**High-affinity branched-chain amino acid transport ATP-binding protein LivF (livF) in Escherichia coli**

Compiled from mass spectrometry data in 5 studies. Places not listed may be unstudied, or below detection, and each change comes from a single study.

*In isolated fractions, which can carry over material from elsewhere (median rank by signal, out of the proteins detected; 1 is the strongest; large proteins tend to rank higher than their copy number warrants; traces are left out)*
- cultured cells, insoluble fraction | #90 of 2100 (1 study)
- cultured cells, membranes | #160 of 1300 (1 study)

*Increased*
- engineered formatotrophic Escherichia coli K4 strains; K4M* strain vs K4e parental strain: 4.6x (n=3)
- engineered formatotrophic Escherichia coli K4 strains; evolved K4Me1 vs K4e parental strain: 3.5x (n=3)
- engineered formatotrophic Escherichia coli K4 strains; evolved K4Me2 vs K4e parental strain: 2.7x (n=3)

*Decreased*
- Escherichia coli K-12 cells; norvaline added vs no addition, editing-deficient IleRS with clpB deletion: 2.9x (n=4)
- Escherichia coli K-12 cells; norvaline added vs no addition, editing-deficient IleRS: 2.3x (n=4)
- Escherichia coli BW25113 cells grown in M9 minimal medium; argR deletion vs wild type, both in glucose plus L-arginine: 1.8x (n=3)
- Escherichia coli BW25113 cells grown in M9 minimal medium; glucose plus casamino acids vs glucose only, wild type: quantified only in WT glucose (n=3)
- Escherichia coli BW25113 cells grown in M9 minimal medium; glucose plus casamino acids vs glucose only, argR deletion: quantified only in argR glucose (n=3)
- Escherichia coli cells grown in M9 minimal medium; glucose plus casamino acids vs glucose only, strain LY177: quantified only in LY177 glucose (n=3)
- soluble fraction of E. coli delta metC cells grown in minimal medium to stationary phase; Resc4 expression vs natural metC expression: 1.8x (n=3)